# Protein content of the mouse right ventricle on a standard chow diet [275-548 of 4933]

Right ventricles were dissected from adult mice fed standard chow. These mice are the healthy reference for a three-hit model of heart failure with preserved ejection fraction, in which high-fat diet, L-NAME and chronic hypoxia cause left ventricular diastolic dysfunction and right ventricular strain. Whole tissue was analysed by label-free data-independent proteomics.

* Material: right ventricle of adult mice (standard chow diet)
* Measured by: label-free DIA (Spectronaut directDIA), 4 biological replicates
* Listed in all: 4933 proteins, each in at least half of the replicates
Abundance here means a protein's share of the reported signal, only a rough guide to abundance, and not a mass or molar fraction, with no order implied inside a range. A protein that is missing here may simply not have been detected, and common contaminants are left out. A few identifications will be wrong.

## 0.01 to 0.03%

* Acad12
* Acad8
* Acot13
* Acot2
* Acsf3
* Acss1
* Actg1
* Acyp2
* Adh5
* Adprhl1
* Aifm1
* Ak3
* Akr7a2
* Aldh5a1
* Anxa2
* Apobec2
* Aqp1
* Arhgdia
* Auh
* Bag3
* Bckdha
* Bckdhb
* Bdh1
* Bphl
* Calm1/Calm2/Calm3
* Canx
* Capza2
* Capzb
* Casp4
* Cct8
* Cd81
* Cdh13
* Cdh2
* Cdh4
* Cfl1
* Ckap4
* Cltb
* Clybl
* Cnrip1
* Col15a1
* Col3a1
* Col4a1
* Col6a1
* Col6a2
* Col6a3
* Coq10a
* Coq3
* Coq7
* Coq9
* Cox17
* Cox20
* Cox6a1
* Cuta
* Cyb5a
* Cyb5r3
* Dbt
* Dcn
* Dglucy
* Dhrs4
* Dsp
* Dstn
* Dynll2
* Eci2
* Eef1g
* Eftud2
* Ehd1
* Ehd2
* Ehd4
* Eif4a2
* Elob
* Endog
* Ephx2
* Fam162a
* Fau
* Fbn1
* Fech
* Fgb
* Fhl2
* Fkbp1a
* Fkbp3
* Flnc
* Fundc2
* Glo1
* Gm20441
* Gnb2
* Grpel1
* Gsta3
* Gsta4
* Gstk1
* Gstm2
* Gsto1
* Hhatl
* Hibadh
* Hibch
* Hk1
* Hk2
* Hnrnpk
* Hnrnpu
* Hpx
* Hsdl2
* Hspb8
* Hspg2
* Isoc2a
* Kgd4
* Kpnb1
* Kyat3
* Lama2
* Lamb1
* Lap3
* Lmna
* Lpl
* Lrpprc
* Lum
* Lypla1
* Maob
* Mccc1
* Mccc2
* Mdp1
* Micos10
* Micos13
* Mif
* Mpc1
* Mrpl12
* Msrb2
* Mtch2
* Mtco1
* Mtnd1
* Mtnd4
* Mtx2
* Myh7b
* Naca
* Naxe
* Nceh1
* Ndufa11
* Neb
* Nid1
* Ogdhl
* Opa1
* Pcbp2
* Pccb
* Pdk1
* Pdk2
* Pfkl
* Pfkm
* Pfn1
* Pgam1
* Pgls
* Pgm1
* Pgm5
* Phb2
* Pkp2
* Plpbp
* Ppa2
* Ppp2cb
* Prdx1
* Prdx2
* Psme1
* Ptgr2
* Ptgr3
* UPF0598 protein C8orf82 homolog (Q8VE95)
* Rac1
* Rhoc
* Rpl13
* Rpl18
* Rpl19
* Rpl23
* Rpl27a
* Rpl36
* Rpl6
* Rpl7
* Rpl7a
* Rps14
* Rps18
* Rps19
* Rps25
* Rps28
* Rps3
* Rps4x
* Rps5
* Rps6
* Rps8
* Rps9
* Rpsa
* Rtn2
* Rtn3
* Ryr2
* S100a6
* Samm50
* Sccpdh
* Sdhd
* Sdr39u1
* Selenbp1
* Serpina1a
* Serpina1d
* Serpina3k
* Sgca
* Sgcg
* Slc16a1
* Slc25a13
* Slc2a4
* Smyd1
* Sorbs1
* Spr
* Sptan1
* Sptbn1
* Sqor
* Suclg2
* Tagln2
* Tf
* Tgm2
* Timm9
* Tmem65
* Tns1
* Tomm20
* Tpt1
* Tubb3
* Tubb5
* Tubb6
* Ube2n
* Ube2v1
* Vapa
* Vapb
* Vcp
* Wdr1
* Ywhab
* Ywhae
* Ywhag
* Zbed5

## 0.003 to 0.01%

* Acad9
* Adipoq
* Ahsg
* Ak4
* Akr1b10
* Aldh4a1
* Anxa5
* Bcl2l13
* Cfl2
* Crmp1
* Cyb5b
* Ddx5
* Dnaja2
* Dnm1l
* Dnpep
* Fga
* Fgg
* Gja1
* Gng12
* Hint2
* Myh9
* Nexn
* Opa3
* Ppp1r12b
* Prkar1a
* Ptges2
* Qdpr
* Rab2a
* Rap1a
* Rpl26
* Rpl31
* Rplp2
* Rps11
* Rps20
* Rps3a
* Rsu1
* Serpinb6
* Serpinc1
* Serpinh1
* Sirt5
* Slirp
* Timm44
* Timm50
* Txnl1
* Uba1
* Ybx1